Title: TGGT1_207370 – Uncharacterized protein in Toxoplasma gondii

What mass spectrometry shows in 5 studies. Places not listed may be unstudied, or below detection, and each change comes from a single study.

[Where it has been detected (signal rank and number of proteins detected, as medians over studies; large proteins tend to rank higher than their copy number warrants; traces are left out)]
- tachyzoites | no. 890 of 4400 (3 studies, 790 to 1200)
- cultured cells | no. 920 of 2600 (1 study)

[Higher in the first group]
- Toxoplasma gondii infection vs uninfected — cultured human cells — quantified only in infected (n=6)